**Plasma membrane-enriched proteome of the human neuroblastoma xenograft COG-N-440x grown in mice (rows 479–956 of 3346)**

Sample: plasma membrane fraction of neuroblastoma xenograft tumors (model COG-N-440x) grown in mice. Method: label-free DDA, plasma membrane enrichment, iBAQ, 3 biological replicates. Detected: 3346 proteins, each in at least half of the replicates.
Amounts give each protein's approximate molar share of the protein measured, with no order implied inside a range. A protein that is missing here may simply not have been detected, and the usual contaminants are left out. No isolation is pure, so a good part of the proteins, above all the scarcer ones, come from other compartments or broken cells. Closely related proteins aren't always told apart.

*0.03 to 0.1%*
gene_name,protein_id,protein
AP2B1,P63010,AP-2 complex subunit beta
ATP6V1H,Q9UI12,V-type proton ATPase subunit H
BANF1,O75531,Barrier-to-autointegration factor
CBS,P35520,Cystathionine beta-synthase
CHMP5,Q9NZZ3,Charged multivesicular body protein 5
DCTPP1,Q9H773,dCTP pyrophosphatase 1
ERP29,P30040,Endoplasmic reticulum resident protein 29
GAL,P22466,Galanin peptides
MPDU1,O75352,Mannose-P-dolichol utilization defect 1 protein
MTDH,Q86UE4,Protein LYRIC
NDUFS1,P28331,"NADH-ubiquinone oxidoreductase 75 kDa subunit, mitochondrial"
PCNA,P12004,Proliferating cell nuclear antigen
PSMA2,P25787,Proteasome subunit alpha type-2
PSMA4,P25789,Proteasome subunit alpha type-4
RPS26/RPS26P11,P62854,Small ribosomal subunit protein eS26
SVIP,Q8NHG7,Small VCP/p97-interacting protein
VDAC3,Q9Y277,Non-selective voltage-gated ion channel VDAC3

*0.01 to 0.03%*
gene,accession,protein
AARS1,P49588,"Alanine--tRNA ligase, cytoplasmic"
AASDHPPT,Q9NRN7,L-aminoadipate-semialdehyde dehydrogenase-phosphopantetheinyl transferase
ABCC1,P33527,Multidrug resistance-associated protein 1
ABCE1,P61221,ATP-binding cassette sub-family E member 1
ABHD17B,Q5VST6,Alpha/beta hydrolase domain-containing protein 17B
ABRACL,Q9P1F3,Costars family protein ABRACL
ACLY,P53396,ATP-citrate synthase
ACSL3,O95573,Fatty acid CoA ligase Acsl3
ACTR1B,P42025,Beta-centractin
ADAM10,O14672,Disintegrin and metalloproteinase domain-containing protein 10
ADH5,P11766,Alcohol dehydrogenase class-3
ADSL,P30566,Adenylosuccinate lyase
ADSS2,P30520,Adenylosuccinate synthetase isozyme 2
AGPAT1,Q99943,1-acyl-sn-glycerol-3-phosphate acyltransferase alpha
AIMP1,Q12904,Aminoacyl tRNA synthase complex-interacting multifunctional protein 1
AIMP2,Q13155,Aminoacyl tRNA synthase complex-interacting multifunctional protein 2
AK2,P54819,"Adenylate kinase 2, mitochondrial"
AKAP12,Q02952,A-kinase anchor protein 12
AKR1A1,P14550,Aldo-keto reductase family 1 member A1
AKR1B1,P15121,Aldo-keto reductase family 1 member B1
ALB,P02768,Albumin
ALDH3A2,P51648,Aldehyde dehydrogenase family 3 member A2
ANXA5,P08758,Annexin A5
AP2A2,O94973,AP-2 complex subunit alpha-2
APOC1,P02654,Apolipoprotein C-I
APP,P05067,Amyloid-beta precursor protein
ARF6,P62330,ADP-ribosylation factor 6
ARL3,P36405,ADP-ribosylation factor-like protein 3
ARPC2,O15144,Actin-related protein 2/3 complex subunit 2
ARPC4,P59998,Actin-related protein 2/3 complex subunit 4
ARVCF,O00192,Splicing regulator ARVCF
ATIC,P31939,Bifunctional purine biosynthesis protein ATIC
ATL2,Q8NHH9,Atlastin-2
ATL3,Q6DD88,Atlastin-3
ATP2B3,Q16720,Plasma membrane calcium-transporting ATPase 3
ATP5IF1,Q9UII2,"ATPase inhibitor, mitochondrial"
ATP5MF,P56134,"ATP synthase F(0) complex subunit f, mitochondrial"
ATP5PB,P24539,"ATP synthase peripheral stalk subunit b, mitochondrial"
ATP6V1C1,P21283,V-type proton ATPase subunit C 1
B3GAT3,O94766,Galactosylgalactosylxylosylprotein 3-beta-glucuronosyltransferase 3
BCAT1,P54687,"Branched-chain-amino-acid aminotransferase, cytosolic"
BID,P55957,BH3-interacting domain death agonist
BPNT2,Q9NX62,"Golgi-resident adenosine 3',5'-bisphosphate 3'-phosphatase"
BTF3L4,Q96K17,Transcription factor BTF3 homolog 4
CADM1,Q9BY67,Cell adhesion molecule 1
CAMK2G,Q13555,Calcium/calmodulin-dependent protein kinase type II subunit gamma
CAND1,Q86VP6,Cullin-associated NEDD8-dissociated protein 1
CAP1,Q01518,Adenylyl cyclase-associated protein 1
CAPZA2,P47755,F-actin-capping protein subunit alpha-2
CAPZB,P47756,F-actin-capping protein subunit beta
CARHSP1,Q9Y2V2,Calcium-regulated heat-stable protein 1
CASK,O14936,Peripheral plasma membrane protein CASK
CAVIN1,Q6NZI2,Caveolae-associated protein 1
CCDC47,Q96A33,PAT complex subunit CCDC47
CCNY,Q8ND76,Cyclin-Y
CDC37,Q16543,Hsp90 co-chaperone Cdc37
CDIPT,O14735,CDP-diacylglycerol--inositol 3-phosphatidyltransferase
CDK1,P06493,Cyclin-dependent kinase 1
CDK2,P24941,Cyclin-dependent kinase 2
CDK6,Q00534,Cyclin-dependent kinase 6
CDS2,O95674,Phosphatidate cytidylyltransferase 2
CEND1,Q8N111,Cell cycle exit and neuronal differentiation protein 1
CHCHD2/CHCHD2P9,Q9Y6H1,Coiled-coil-helix-coiled-coil-helix domain-containing protein 2
CHCHD3,Q9NX63,MICOS complex subunit MIC19
CHMP4B,Q9H444,Charged multivesicular body protein 4b
CHORDC1,Q9UHD1,Cysteine and histidine-rich domain-containing protein 1
CLGN,O14967,Calmegin
CLIC1,O00299,Chloride intracellular channel protein 1
CLIC4,Q9Y696,Chloride intracellular channel protein 4
CLTA,P09496,Clathrin light chain A
CNBP,P62633,CCHC-type zinc finger nucleic acid binding protein
COPB2,P35606,Coatomer subunit beta'
COPE,O14579,Coatomer subunit epsilon
COPS7B,Q9H9Q2,COP9 signalosome complex subunit 7b
COPS8,Q99627,COP9 signalosome complex subunit 8
COPZ1,P61923,Coatomer subunit zeta-1
CORO1C,Q9ULV4,Coronin-1C
COX17,Q14061,Cytochrome c oxidase copper chaperone
COX4I1,P13073,"Cytochrome c oxidase subunit 4 isoform 1, mitochondrial"
COX5A,P20674,"Cytochrome c oxidase subunit 5A, mitochondrial"
COX6B1,P14854,Cytochrome c oxidase subunit 6B1
CPD,O75976,Carboxypeptidase D
CPNE1,Q99829,Copine-1
CS,O75390,"Citrate synthase, mitochondrial"
CSE1L,P55060,Exportin-2
CSNK2A1/CSNK2A3,P68400,Casein kinase II subunit alpha
CTPS1,P17812,CTP synthase 1
CTSC,P53634,Dipeptidyl peptidase 1
CXADR,P78310,Coxsackievirus and adenovirus receptor
DCTN2,Q13561,Dynactin subunit 2
DDR2,Q16832,Discoidin domain-containing receptor 2
DDRGK1,Q96HY6,DDRGK domain-containing protein 1
DDX39B,Q13838,Spliceosome RNA helicase DDX39B
DDX3X,O00571,ATP-dependent RNA helicase DDX3X
DDX5,P17844,Probable ATP-dependent RNA helicase DDX5
DESI2,Q9BSY9,Deubiquitinase DESI2
DHRS7,Q9Y394,Dehydrogenase/reductase SDR family member 7
DIABLO,Q9NR28,Diablo IAP-binding mitochondrial protein
DNAJA2,O60884,DnaJ homolog subfamily A member 2
DNAJC13,O75165,DnaJ homolog subfamily C member 13
DNAJC9,Q8WXX5,DnaJ homolog subfamily C member 9
DNM1L,O00429,Dynamin-1-like protein
DPM1,O60762,Dolichol-phosphate mannosyltransferase subunit 1
DPM3,Q9P2X0,Dolichol-phosphate mannosyltransferase subunit 3
DPY30,Q9C005,Protein dpy-30 homolog
DPYSL3,Q14195,Dihydropyrimidinase-related protein 3
DUT,P33316,"Deoxyuridine 5'-triphosphate nucleotidohydrolase, mitochondrial"
DYNC1H1,Q14204,Cytoplasmic dynein 1 heavy chain 1
DYNC1I2,Q13409,Cytoplasmic dynein 1 intermediate chain 2
DYNLL2,Q96FJ2,"Dynein light chain 2, cytoplasmic"
DYNLRB1,Q9NP97,Dynein light chain roadblock-type 1
DYNLT1,P63172,Dynein light chain Tctex-type 1
EBP,Q15125,"3-beta-hydroxysteroid-Delta(8),Delta(7)-isomerase"
EIF1,P41567,Eukaryotic translation initiation factor 1
EIF3F,O00303,Eukaryotic translation initiation factor 3 subunit F
EIF3I,Q13347,Eukaryotic translation initiation factor 3 subunit I
EIF3M,Q7L2H7,Eukaryotic translation initiation factor 3 subunit M
EIF4H,Q15056,Eukaryotic translation initiation factor 4H
EIF6,P56537,Eukaryotic translation initiation factor 6
ELMOD2,Q8IZ81,ELMO domain-containing protein 2
ELOC,Q15369,Elongin-C
EMC1,Q8N766,ER membrane protein complex subunit 1
EMC2,Q15006,ER membrane protein complex subunit 2
EMC7,Q9NPA0,Endoplasmic reticulum membrane protein complex subunit 7
EMC8,O43402,ER membrane protein complex subunit 8
ENO2,P09104,Gamma-enolase
EPB41L2,O43491,Band 4.1-like protein 2
EPRS1,P07814,Bifunctional glutamate/proline--tRNA ligase
ERGIC1,Q969X5,Endoplasmic reticulum-Golgi intermediate compartment protein 1
ERLIN1,O75477,Erlin-1
ERP44,Q9BS26,Endoplasmic reticulum resident protein 44
EZR,P15311,Ezrin
FADS1,O60427,Acyl-CoA (8-3)-desaturase
FADS2,O95864,Acyl-CoA 6-desaturase
FARP1,Q9Y4F1,"FERM, ARHGEF and pleckstrin domain-containing protein 1"
FARSA,Q9Y285,Phenylalanine--tRNA ligase alpha subunit
FDFT1,P37268,Squalene synthase
FH,P07954,"Fumarate hydratase, mitochondrial"
FKBP10,Q96AY3,Peptidyl-prolyl cis-trans isomerase FKBP10
FKBP2,P26885,Peptidyl-prolyl cis-trans isomerase FKBP2
FLVCR1,Q9Y5Y0,Choline/ethanolamine transporter FLVCR1
GART,P22102,Trifunctional purine biosynthetic protein adenosine-3
GDAP1,Q8TB36,Ganglioside-induced differentiation-associated protein 1
GDI1,P31150,Rab GDP dissociation inhibitor alpha
GET3,O43681,ATPase GET3
GLG1,Q92896,Golgi apparatus protein 1
GLIPR2,Q9H4G4,Golgi-associated plant pathogenesis-related protein 1
GLO1,Q04760,Lactoylglutathione lyase
GLRX,P35754,Glutaredoxin-1
GLRX3,O76003,Glutaredoxin-3
GMFB,P60983,Glia maturation factor beta
GMPS,P49915,GMP synthase [glutamine-hydrolyzing]
GNAZ,P19086,Guanine nucleotide-binding protein G(z) subunit alpha
GNG5,P63218,Guanine nucleotide-binding protein G(I)/G(S)/G(O) subunit gamma-5
GOLGA7,Q7Z5G4,Golgin subfamily A member 7
GOLIM4,O00461,Golgi integral membrane protein 4
GOSR2,O14653,Golgi SNAP receptor complex member 2
GPC1,P35052,Glypican-1
GPC2,Q8N158,Glypican-2
GPR22,Q99680,G-protein coupled receptor 22
GPRIN1,Q7Z2K8,G protein-regulated inducer of neurite outgrowth 1
GTF2I,P78347,General transcription factor II-I
H1-10,Q92522,Histone H1.10
HACD3,Q9P035,Very-long-chain (3R)-3-hydroxyacyl-CoA dehydratase 3
HBD,P02042,Hemoglobin subunit delta
HIGD1A,Q9Y241,"HIG1 domain family member 1A, mitochondrial"
HMGA1,P17096,High mobility group protein HMG-I/HMG-Y
HNRNPA0,Q13151,Heterogeneous nuclear ribonucleoprotein A0
HNRNPA3,P51991,Heterogeneous nuclear ribonucleoprotein A3
HNRNPC,P07910,Heterogeneous nuclear ribonucleoproteins C1/C2
HNRNPF,P52597,Heterogeneous nuclear ribonucleoprotein F
HNRNPH1,P31943,Heterogeneous nuclear ribonucleoprotein H
HNRNPL,P14866,Heterogeneous nuclear ribonucleoprotein L
HSBP1,O75506,Heat shock factor-binding protein 1
HSD17B10,Q99714,3-hydroxyacyl-CoA dehydrogenase type-2
HSPA4,P34932,Heat shock 70 kDa protein 4
HSPA6/HSPA7,P17066,Heat shock 70 kDa protein 6
HSPA9,P38646,"Stress-70 protein, mitochondrial"
HSPE1,P61604,"10 kDa heat shock protein, mitochondrial"
HSPH1,Q92598,Heat shock protein 105 kDa
IDH2,P48735,"Isocitrate dehydrogenase [NADP], mitochondrial"
IER3IP1,Q9Y5U9,Immediate early response 3-interacting protein 1
IGF2BP1,Q9NZI8,Insulin-like growth factor 2 mRNA-binding protein 1
IGFBP2,P18065,Insulin-like growth factor-binding protein 2
IGFBPL1,Q8WX77,Insulin-like growth factor-binding protein-like 1
ILF3,Q12906,Interleukin enhancer-binding factor 3
ILVBL,A1L0T0,2-hydroxyacyl-CoA lyase 2
IPO5,O00410,Importin-5
IPO7,O95373,Importin-7
IPO9,Q96P70,Importin-9
IST1,P53990,IST1 homolog
ITPA,Q9BY32,Inosine triphosphate pyrophosphatase
JAGN1,Q8N5M9,Protein jagunal homolog 1
JAM3,Q9BX67,Junctional adhesion molecule C
KDELR1,P24390,ER lumen protein-retaining receptor 1
KDELR2,P33947,ER lumen protein-retaining receptor 2
KHDRBS1,Q07666,"KH domain-containing, RNA-binding, signal transduction-associated protein 1"
KIF21A,Q7Z4S6,Kinesin-like protein KIF21A
KIF5B,P33176,Kinesin-1 heavy chain
KPNA2,P52292,Importin subunit alpha-1
KRAS,P01116,GTPase KRas
KRTCAP2,Q8N6L1,Dolichyl-diphosphooligosaccharide--protein glycosyltransferase subunit KCP2
KTN1,Q86UP2,Kinectin
LAMTOR2,Q9Y2Q5,Ragulator complex protein LAMTOR2
LGALS1,P09382,Galectin-1
LMAN2,Q12907,Vesicular integral-membrane protein VIP36
LMNB1,P20700,Lamin-B1
LPCAT1,Q8NF37,Lysophosphatidylcholine acyltransferase 1
LRRC57,Q8N9N7,Leucine-rich repeat-containing protein 57
LRRC8A,Q8IWT6,Volume-regulated anion channel subunit LRRC8A
M6PR,P20645,Cation-dependent mannose-6-phosphate receptor
MACROH2A1,O75367,Core histone macro-H2A.1
MAP1LC3B/MAP1LC3B2,Q9GZQ8,Microtubule-associated protein 1 light chain 3 beta
MAP2K2,P36507,Dual specificity mitogen-activated protein kinase kinase 2
MAPRE1,Q15691,Microtubule-associated protein RP/EB family member 1
MARVELD1,Q9BSK0,MARVEL domain-containing protein 1
MBLAC2,Q68D91,Acyl-coenzyme A thioesterase MBLAC2
MCFD2,Q8NI22,Multiple coagulation factor deficiency protein 2
MCM4,P33991,DNA replication licensing factor MCM4
MCM6,Q14566,DNA replication licensing factor MCM6
MCM7,P33993,DNA replication licensing factor MCM7
MDH1,P40925,"Malate dehydrogenase, cytoplasmic"
MDK,P21741,Midkine
MFSD9,Q8NBP5,Major facilitator superfamily domain-containing protein 9
MLEC,Q14165,Malectin
MMGT1,Q8N4V1,ER membrane protein complex subunit 5
MOGS,Q13724,Mannosyl-oligosaccharide glucosidase
MPST,P25325,3-mercaptopyruvate sulfurtransferase
MPZ,P25189,Myelin protein P0
MSMO1,Q15800,Methylsterol monooxygenase 1
MSN,P26038,Moesin
MT-ATP6,P00846,ATP synthase F(0) complex subunit a
MT-CO2,P00403,Cytochrome c oxidase subunit 2
MTAP,Q13126,S-methyl-5'-thioadenosine phosphorylase
MTHFD1,P11586,"C-1-tetrahydrofolate synthase, cytoplasmic"
MTX2,O75431,Metaxin-2
MYO1B,O43795,Unconventional myosin-Ib
NARS1,O43776,"Asparagine--tRNA ligase, cytoplasmic"
NCLN,Q969V3,BOS complex subunit NCLN
NDUFA10,O95299,"NADH dehydrogenase [ubiquinone] 1 alpha subcomplex subunit 10, mitochondrial"
NDUFA2,O43678,NADH dehydrogenase [ubiquinone] 1 alpha subcomplex subunit 2
NDUFA8,P51970,NADH dehydrogenase [ubiquinone] 1 alpha subcomplex subunit 8
NDUFA9,Q16795,"NADH dehydrogenase [ubiquinone] 1 alpha subcomplex subunit 9, mitochondrial"
NDUFB1,O75438,NADH dehydrogenase [ubiquinone] 1 beta subcomplex subunit 1
NDUFB10,O96000,NADH dehydrogenase [ubiquinone] 1 beta subcomplex subunit 10
NDUFB4,O95168,NADH dehydrogenase [ubiquinone] 1 beta subcomplex subunit 4
NDUFS2,O75306,"NADH dehydrogenase [ubiquinone] iron-sulfur protein 2, mitochondrial"
NDUFS4,O43181,"NADH dehydrogenase [ubiquinone] iron-sulfur protein 4, mitochondrial"
NDUFV1,P49821,"NADH dehydrogenase [ubiquinone] flavoprotein 1, mitochondrial"
NDUFV2,P19404,"NADH dehydrogenase [ubiquinone] flavoprotein 2, mitochondrial"
NEDD8,Q15843,Ubiquitin-like protein NEDD8
NENF,Q9UMX5,Neudesin
NINJ1,Q92982,Ninjurin-1
NNT,Q13423,"NAD(P) transhydrogenase, mitochondrial"
NOMO2/NOMO3,Q5JPE7,BOS complex subunit NOMO2
NPDC1,Q9NQX5,Neural proliferation differentiation and control protein 1
NPY,P01303,Pro-neuropeptide Y
NRP2,O60462,Neuropilin-2
NSDHL,Q15738,"Sterol-4-alpha-carboxylate 3-dehydrogenase, decarboxylating"
NTMT1,Q9BV86,N-terminal Xaa-Pro-Lys N-methyltransferase 1
NUCB1,Q02818,Nucleobindin-1
NUCKS1,Q9H1E3,Nuclear ubiquitous casein and cyclin-dependent kinase substrate 1
NUDC,Q9Y266,Nuclear migration protein nudC
NUDT5,Q9UKK9,ADP-sugar pyrophosphatase
NUP210,Q8TEM1,Nuclear pore membrane glycoprotein 210
NUP62,P37198,Nuclear pore glycoprotein p62
OCC1,Q8TAD7,Overexpressed in colon carcinoma 1 protein
OPA1,O60313,"Dynamin-like GTPase OPA1, mitochondrial"
OSTC,Q9NRP0,Oligosaccharyltransferase complex subunit OSTC
OXSR1,O95747,Serine/threonine-protein kinase OSR1
PA2G4,Q9UQ80,Proliferation-associated protein 2G4
PABPC1,P11940,Polyadenylate-binding protein 1
PACC1,Q9H813,Proton-activated chloride channel
PAK2,Q13177,Serine/threonine-protein kinase PAK 2
PALS2,Q9NZW5,Protein PALS2
PARK7,Q99497,Parkinson disease protein 7
PARVA,Q9NVD7,Alpha-parvin
PCSK1N,Q9UHG2,ProSAAS
PDCD6IP,Q8WUM4,Programmed cell death 6-interacting protein
PEA15,Q15121,Astrocytic phosphoprotein PEA-15
PFAS,O15067,Phosphoribosylformylglycinamidine synthase
PFDN2,Q9UHV9,Prefoldin subunit 2
PFDN4,Q9NQP4,Prefoldin subunit 4
PFDN6,O15212,Prefoldin subunit 6
PFKM,P08237,"ATP-dependent 6-phosphofructokinase, muscle type"
PFN2,P35080,Profilin-2
PGLS,O95336,6-phosphogluconolactonase
PI4K2A,Q9BTU6,Phosphatidylinositol 4-kinase type 2-alpha
PIGS,Q96S52,GPI-anchor transamidase component PIGS
PIGU,Q9H490,GPI-anchor transamidase component PIGU
PLXNA1,Q9UIW2,Plexin-A1
PLXNB2,O15031,Plexin-B2
PODXL,O00592,Podocalyxin
POLR2H,P52434,"DNA-directed RNA polymerases I, II, and III subunit RPABC3"
POR,P16435,NADPH--cytochrome P450 reductase
PPAT,Q06203,Amidophosphoribosyltransferase
PPT1,P50897,Palmitoyl-protein thioesterase 1
PRDX3,P30048,"Thioredoxin-dependent peroxide reductase, mitochondrial"
PRDX5,P30044,"Peroxiredoxin-5, mitochondrial"
PREB,Q9HCU5,Guanine nucleotide-exchange factor SEC12
PRPF19,Q9UMS4,Pre-mRNA-processing factor 19
PSMA1,P25786,Proteasome subunit alpha type-1
PSMA5,P28066,Proteasome subunit alpha type-5
PSMA6,P60900,Proteasome subunit alpha type-6
PSMA7,O14818,Proteasome subunit alpha type-7
PSMB3,P49720,Proteasome subunit beta type-3
PSMB5,P28074,Proteasome subunit beta type-5
PSMB6,P28072,Proteasome subunit beta type-6
PSMB7,Q99436,Proteasome subunit beta type-7
PSMC1,P62191,26S proteasome regulatory subunit 4
PSMC5,P62195,26S proteasome regulatory subunit 8
PSMC6,P62333,26S proteasome regulatory subunit 10B
PSMD1,Q99460,26S proteasome non-ATPase regulatory subunit 1
PSMD13,Q9UNM6,26S proteasome non-ATPase regulatory subunit 13
PSMD2,Q13200,26S proteasome non-ATPase regulatory subunit 2
PSME1,Q06323,Proteasome activator complex subunit 1
PSME3,P61289,Proteasome activator complex subunit 3
PTGFRN,Q9P2B2,Prostaglandin F2 receptor negative regulator
PTP4A2,Q12974,Protein tyrosine phosphatase type IVA 2
PTPN1,P18031,Tyrosine-protein phosphatase non-receptor type 1
RAB11A,P62491,Ras-related protein Rab-11A
RAB11FIP1,Q6WKZ4,Rab11 family-interacting protein 1
RAB1B,Q9H0U4,Ras-related protein Rab-1B
RAB21,Q9UL25,Ras-related protein Rab-21
RAB33A,Q14088,Ras-related protein Rab-33A
RAB3A,P20336,Ras-related protein Rab-3A
RAB3C,Q96E17,Ras-related protein Rab-3C
RAB5B,P61020,Ras-related protein Rab-5B
RAB6B,Q9NRW1,Ras-related protein Rab-6B
RAB8A,P61006,Ras-related protein Rab-8A
RAD23B,P54727,UV excision repair protein RAD23 homolog B
RALA,P11233,Ras-related protein Ral-A
RALB,P11234,Ras-related protein Ral-B
RAP2B,P61225,Ras-related protein Rap-2b
RBBP7,Q16576,Histone-binding protein RBBP7
RBP1,P09455,Retinol-binding protein 1
REEP2,Q9BRK0,Receptor expression-enhancing protein 2
RHEB,Q15382,GTP-binding protein Rheb
RHOB,P62745,Rho-related GTP-binding protein RhoB
RPA2,P15927,Replication protein A 32 kDa subunit
RPA3,P35244,Replication protein A 14 kDa subunit
RPL22L1,Q6P5R6,Ribosomal protein eL22-like
RPL24,P83731,Large ribosomal subunit protein eL24
RPL32,P62910,Large ribosomal subunit protein eL32
RPL35A,P18077,Large ribosomal subunit protein eL33
RPL37A,P61513,Large ribosomal subunit protein eL43
RPS10/RPS10P5,P46783,Small ribosomal subunit protein eS10
RPS11,P62280,Small ribosomal subunit protein uS17
RPS15,P62841,Small ribosomal subunit protein uS19
RPS16,P62249,Small ribosomal subunit protein uS9
RPS17,P08708,Small ribosomal subunit protein eS17
RPS18,P62269,Small ribosomal subunit protein uS13
RPS19,P39019,Small ribosomal subunit protein eS19
RPS21,P63220,Small ribosomal subunit protein eS21
RPS23,P62266,Small ribosomal subunit protein uS12
RPS24,P62847,Small ribosomal subunit protein eS24
RPS3A,P61247,Small ribosomal subunit protein eS1
RPS4X,P62701,"Small ribosomal subunit protein eS4, X isoform"
RSU1,Q15404,Ras suppressor protein 1
RTCB,Q9Y3I0,RNA-splicing ligase RtcB homolog
RTRAF,Q9Y224,"RNA transcription, translation and transport factor protein"
RUVBL1,Q9Y265,RuvB-like 1
SAR1A,Q9NR31,Small COPII coat GTPase SAR1A
SCRIB,Q14160,Protein scribble homolog
SDF2,Q99470,Stromal cell-derived factor 2
SEC11A,P67812,Signal peptidase complex catalytic subunit SEC11A
SEC13,P55735,Protein SEC13 homolog
SEC63,Q9UGP8,Translocation protein SEC63 homolog
SELENOF,O60613,Selenoprotein F
SEPTIN11,Q9NVA2,Septin-11
SEPTIN6,Q14141,Septin-6
SEPTIN7,Q16181,Septin-7
SEPTIN9,Q9UHD8,Septin-9
SERBP1,Q8NC51,SERPINE1 mRNA-binding protein 1
SERPINF1,P36955,Pigment epithelium-derived factor
SERPINH1,P50454,Serpin H1
SEZ6L2,Q6UXD5,Seizure 6-like protein 2
SFPQ,P23246,"Splicing factor, proline- and glutamine-rich"
SFXN1,Q9H9B4,Sideroflexin-1
SLC10A4,Q96EP9,Sodium/bile acid cotransporter 4
SLC18A3,Q16572,Vesicular acetylcholine transporter
SLC1A4,P43007,Neutral amino acid transporter A
SLC25A11,Q02978,Mitochondrial 2-oxoglutarate/malate carrier protein
SLC25A13,Q9UJS0,"Electrogenic aspartate/glutamate antiporter SLC25A13, mitochondrial"
SLC25A5,P05141,ADP/ATP translocase 2
SLC29A1,Q99808,Equilibrative nucleoside transporter 1
SLC30A1,Q9Y6M5,Proton-coupled zinc antiporter SLC30A1
SLC31A1,O15431,High affinity copper uptake protein 1
SLC38A2,Q96QD8,Sodium-coupled neutral amino acid symporter 2
SLC39A10,Q9ULF5,Zinc transporter ZIP10
SLC39A14,Q15043,Metal cation symporter ZIP14
SLC39A6,Q13433,Zinc transporter ZIP6
SLC4A1,P02730,Band 3 anion transport protein
SLC4A7,Q9Y6M7,Sodium bicarbonate cotransporter 3
SLC7A1,P30825,High affinity cationic amino acid transporter 1
SMPD3,Q9NY59,Sphingomyelin phosphodiesterase 3
SND1,Q7KZF4,Staphylococcal nuclease domain-containing protein 1
SNRPD1,P62314,Small nuclear ribonucleoprotein Sm D1
SNRPE,P62304,Small nuclear ribonucleoprotein E
SORD,Q00796,Sorbitol dehydrogenase
SPCS3,P61009,Signal peptidase complex subunit 3
SPTLC1,O15269,Serine palmitoyltransferase 1
SPTLC2,O15270,Serine palmitoyltransferase 2
SRC,P12931,Proto-oncogene tyrosine-protein kinase Src
SRSF3,P84103,Serine/arginine-rich splicing factor 3
SSB,P05455,Lupus La protein
SSR1,P43307,Translocon-associated protein subunit alpha
STAM,Q92783,Signal transducing adapter molecule 1
STIP1,P31948,Stress-induced-phosphoprotein 1
STT3A,P46977,Dolichyl-diphosphooligosaccharide--protein glycosyltransferase subunit STT3A
STX10,O60499,Syntaxin-10
STX16,O14662,Syntaxin-16
STX1B,P61266,Syntaxin-1B
STX2,P32856,Syntaxin-2
STX6,O43752,Syntaxin-6
SYNCRIP,O60506,Heterogeneous nuclear ribonucleoprotein Q
SYT11,Q9BT88,Synaptotagmin-11
TECR,Q9NZ01,Very-long-chain enoyl-CoA reductase
TM9SF3,Q9HD45,Transmembrane 9 superfamily member 3
TM9SF4,Q92544,Transmembrane 9 superfamily member 4
TMED4,Q7Z7H5,Transmembrane emp24 domain-containing protein 4
TMED5,Q9Y3A6,Transmembrane emp24 domain-containing protein 5
TMED7,Q9Y3B3,Transmembrane emp24 domain-containing protein 7
TMEM14C,Q9P0S9,Transmembrane protein 14C
TMEM165,Q9HC07,Putative divalent cation/proton antiporter TMEM165
TMEM205,Q6UW68,Transmembrane protein 205
TMEM258,P61165,Dolichyl-diphosphooligosaccharide--protein glycosyltransferase subunit TMEM258
TMEM35A,Q53FP2,Novel acetylcholine receptor chaperone
TMOD1,P28289,Tropomodulin-1
TOMM22,Q9NS69,Mitochondrial import receptor subunit TOM22 homolog
TOMM40,O96008,Mitochondrial import receptor subunit TOM40 homolog
TP53I11,O14683,Tumor protein p53-inducible protein 11
TPM3,P06753,Tropomyosin alpha-3 chain
TRAP1,Q12931,"Heat shock protein 75 kDa, mitochondrial"
TRIM28,Q13263,Transcription intermediary factor 1-beta
TUBB6,Q9BUF5,Tubulin beta-6 chain
TUFM,P49411,"Elongation factor Tu, mitochondrial"
TXNDC12,O95881,Thioredoxin domain-containing protein 12
TXNDC5,Q8NBS9,Thioredoxin domain-containing protein 5
UBE2I,P63279,SUMO-conjugating enzyme UBC9
UBXN4,Q92575,UBX domain-containing protein 4
UFSP2,Q9NUQ7,Ufm1-specific protease 2
UGDH,O60701,UDP-glucose 6-dehydrogenase
UQCR10,Q9UDW1,Cytochrome b-c1 complex subunit 9
UQCRFS1/UQCRFS1P1,P47985,"Cytochrome b-c1 complex subunit Rieske, mitochondrial"
UQCRQ,O14949,Cytochrome b-c1 complex subunit 8
USP5,P45974,Ubiquitin carboxyl-terminal hydrolase 5
VAMP4,O75379,Vesicle-associated membrane protein 4
VAMP8,Q9BV40,Vesicle-associated membrane protein 8
VARS1,P26640,Valine--tRNA ligase
VAT1,Q99536,Synaptic vesicle membrane protein VAT-1 homolog
VAT1L,Q9HCJ6,Synaptic vesicle membrane protein VAT-1 homolog-like
VBP1,P61758,Prefoldin subunit 3
VIM,P08670,Vimentin
VMP1,Q96GC9,Vacuole membrane protein 1
VPS35,Q96QK1,Vacuolar protein sorting-associated protein 35
WDR1,O75083,WD repeat-containing protein 1
XPO1,O14980,Exportin-1
YIF1B,Q5BJH7,Protein YIF1B
YIPF2,Q9BWQ6,Protein YIPF2
ZMPSTE24,O75844,CAAX prenyl protease 1 homolog